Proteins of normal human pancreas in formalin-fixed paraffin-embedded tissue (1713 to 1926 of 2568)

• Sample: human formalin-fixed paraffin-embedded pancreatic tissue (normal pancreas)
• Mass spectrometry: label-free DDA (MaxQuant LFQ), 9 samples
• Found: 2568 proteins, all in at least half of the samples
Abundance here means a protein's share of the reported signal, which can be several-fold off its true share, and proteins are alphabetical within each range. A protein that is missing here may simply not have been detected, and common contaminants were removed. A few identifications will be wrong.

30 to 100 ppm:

• ABCD3
• ABCF3
• ACAD8
• ACP2
• ACSM3
• ACTL6A
• ACTR1B
• ALDH4A1
• ALG9
• AMPD2
• ANKFY1
• AP2S1
• APOE
• APPL2
• ARFGAP2
• ARFIP1
• ARHGAP18
• ARMCX3
• ARRB1
• ATP6V0D1
• ATP6V1D
• B4DS79 – cDNA FLJ56828, highly similar to Adapter-relatedprotein complex 1 beta-1 subunit
• B7Z5V6 – Lysosomal alpha-glucosidase
• BHLHA15
• BPHL
• BZW2
• CA4
• CAPRIN1
• CAST
• CAVIN3
• CBR4
• CBS
• CBX3
• CCAR1
• CCDC6
• CCDC90B
• CD2AP
• CD81
• CD9
• CD99
• CELF1
• CHCHD6
• CHD4
• CNN2
• COA3
• COPS7B
• COX1
• CPQ
• CRK
• CSNK1A1/CSNK1A1L
• CSRP2
• CTNNA2
• CYP20A1
• DARS2
• DCTN3
• DDX19A
• DENR
• DHTKD1
• DIAPH1
• DLG1
• DNAJB1
• DNAJC8
• DRG1
• DUSP3
• DYNC1LI1
• ECPAS
• EDC4
• EIF2B5
• ELOC
• EMC2
• ENSA
• EXOC4
• FAM98A
• FARP1
• FECH
• FN3K
• FN3KRP
• FUBP3
• G3BP2
• GLB1
• GNAI3
• GOLGA2
• GOSR2
• GRB2
• GRIPAP1
• GRPEL1
• GSS
• GTPBP1
• GUK1
• HGS
• HLA-A
• HMGA1
• HMGCL
• HNMT
• HSP90B2P
• HSPA2
• HYI
• ITGA2B
• ITIH4
• KLC4
• KPNA6/KPNA5
• L2HGDH
• LDHD
• LEMD2
• LIMS1
• LLGL2
• LSM2
• LSS
• MAVS
• MCEE
• MCFD2
• MGAT1
• MIX23
• MOV10
• MPDU1
• MPO
• MRE11
• MSI2
• MYG1
• MYOF
• NAP1L1
• NCSTN
• NDUFB11
• NDUFB6
• NDUFB7
• NDUFS7
• NFIC
• NT5C2
• NT5DC1
• NUDT9
• OAT
• OPLAH
• PAFAH1B3
• PCNA
• PCNP
• PCYT1A
• PDCD10
• PDE12
• PDS5B
• PEF1
• PFDN2
• PFKP
• PFN2
• PMPCB
• PMVK
• PNPT1
• PPM1F
• PPP1CA
• PPP1R1B
• PRPF4
• PSMD9
• PTRH2
• PYM1
• RAB18
• RAB5B
• RABGGTA
• RANBP3
• RANGAP1
• RBM12
• RBM4
• RBM8A
• RBP4
• RCC2
• RER1
• RHOG
• SART3
• SCAMP1
• SCGN
• SCRIB
• SDSL
• SEPHS1
• SFXN2
• SGSH
• SH3GLB1
• SLC3A2
• SLC43A1
• SMC1A
• SNRNP40
• SNTB2
• SNX9
• SON
• STX7
• SUN2
• SYNJ2BP
• TATDN1
• TBC1D24
• TBCB
• TCEAL5
• THUMPD1
• TIAL1
• TMEM263
• TOM1
• TOP1
• TXNDC12
• U2AF1/U2AF1L4
• UBA2
• UBAP2L
• UBE2I
• UBXN4
• UCHL1
• UROD
• USP34
• VAC14
• VPS45
• VPS4A
• VPS51
• VTA1
• VWA8
• WASHC5
• WDR11
• XPOT
• XRN2
• ZC3HAV1
• ZYX